Intracellular polar metabolites of human HK2 renal proximal tubule cells grown in Plasmax

HK2 is an immortalised line of human kidney proximal tubule epithelial cells, used here as a non-cancerous reference for clear cell renal carcinoma lines. The cells were grown in Plasmax, a culture medium designed to mimic the nutrient composition of human plasma, with a small amount of fetal bovine serum. Polar metabolites were extracted with cold methanol–acetonitrile–water scaled to cell number and measured by HILIC LC-MS.

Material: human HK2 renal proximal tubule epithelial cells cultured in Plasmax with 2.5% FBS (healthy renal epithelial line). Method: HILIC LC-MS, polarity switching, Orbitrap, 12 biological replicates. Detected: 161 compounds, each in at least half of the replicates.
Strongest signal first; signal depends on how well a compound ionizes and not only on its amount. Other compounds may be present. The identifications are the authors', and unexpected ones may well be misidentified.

1. Creatine
2. Proline
3. Phosphocholine
4. Carnitine
5. Glycerophosphocholine
6. Glutamic acid
7. Betaine
8. CAR 2:0
9. Gluconic acid
10. Glutathione
11. N-Acetylaspartic acid
12. Malic acid
13. Taurine
14. Creatinine
15. Citric acid
16. Glutamine
17. Aspartic acid
18. Pantothenic acid
19. Alanine
20. CAR 4:0
21. Histidine
22. Threonine
23. Leucine
24. Choline
25. Lactic acid
26. N-Acetylserine
27. Isoleucine
28. Phosphocreatine
29. CAR 3:0
30. Citrulline
31. 2-Oxoglutaric acid
32. Phenylalanine
33. Tryptophan
34. Valine
35. Glycerophosphoethanolamine
36. Pyroglutamic acid
37. Uric acid
38. beta-Citrylglutamic acid
39. 2-Hydroxyglutaric acid
40. ATP
41. Orotidine
42. NAD+
43. Ophthalmic acid
44. Methionine
45. UDP-N-acetylglucosamine
46. Tyrosine
47. 4-Hydroxyproline
48. N-Acetylglutamic acid
49. Phosphoethanolamine
50. Fumaric acid
51. beta-Alanine
52. Arginine
53. Asparagine
54. Thiamine
55. Inositol
56. UDP-glucose
57. Orotic acid
58. N-Acetylaspartylglutamic acid
59. UTP
60. N-Acetylmethionine
61. Aconitic acid
62. ADP
63. Serine
64. Succinic acid
65. Methylhistidine
66. S-Adenosylmethionine
67. Deoxycarnitine
68. Dihydroxyacetone phosphate
69. 2-Phosphoglyceric acid or 3-Phosphoglyceric acid
70. Lysine
71. Glucose
72. UDP
73. 5'-Methylthioadenosine
74. Dihydroorotic acid
75. Glycine
76. Cysteinylglycine
77. Glycerol 3-phosphate
78. CDP-choline
79. Glyceraldehyde 3-phosphate
80. N-Acetylalanine
81. Cyclic ADP-ribose
82. Pyruvic acid
83. CAR 5:0
84. Fructose bisphosphate
85. N-Acetylhistidine
86. AMP
87. Xanthine
88. N-Acetylglutamine
89. Adenosine
90. CTP
91. S-Adenosylhomocysteine
92. Glucose 6-phosphate
93. Methylmalonylcarnitine or Succinylcarnitine
94. N-Carbamoylaspartic acid
95. Carnosine
96. Glucuronic acid
97. CDP-ethanolamine
98. Glutathione disulfide
99. Dimethylarginine
100. Phosphoenolpyruvic acid
101. GTP
102. Pentose phosphate
103. Aminoadipic acid
104. N-Acetylneuraminic acid
105. CMP-N-acetylneuraminic acid
106. Cystathionine
107. Malonic acid
108. N6,N6,N6-Trimethyllysine
109. Ornithine
110. CAR 6:0
111. GDP
112. Deoxycytidine
113. Fructose 6-phosphate
114. CDP
115. 5-Aminolevulinic acid
116. 4-Guanidinobutanoic acid
117. Ketoleucine or Ketoisoleucine
118. 4-Hydroxyphenyllactic acid
119. Hypoxanthine
120. S-Succinylglutathione
121. Cytidine
122. dTTP
123. Cytosine
124. UMP
125. Acetyl-CoA
126. gamma-Glutamylglutamic acid
127. N-Acetylarginine
128. Glucose 1-phosphate
129. CAR 14:0
130. N-Acetylhexosamine phosphate
131. ADP-ribose
132. Homoarginine
133. GMP
134. NADPH
135. NADH
136. 6-Phosphogluconic acid
137. NADP+
138. GDP-glucose
139. gamma-Glutamylcysteine
140. S-Lactoylglutathione
141. Hypotaurine
142. Uridine
143. CMP
144. Inosine
145. Deoxyribose 5-phosphate
146. CAR 18:0
147. Sedoheptulose 7-phosphate
148. Guanosine
149. Methionine sulfoxide
150. S-(2-Succinyl)cysteine
151. Argininosuccinic acid
152. epsilon-(gamma-Glutamyl)lysine
153. FAD
154. Deoxyadenosine
155. cAMP
156. IMP
157. dATP
158. dCTP
159. Mevalonate 5-pyrophosphate
160. CAR 3:0;DC
161. Cysteic acid

Creatine, proline, phosphocholine, carnitine and glycerophosphocholine give the largest signals, with glutamate, betaine and acetylcarnitine close behind. Signal strength in LC-MS also depends on how well each compound ionises, so ranks across different metabolites are only a rough guide to amount.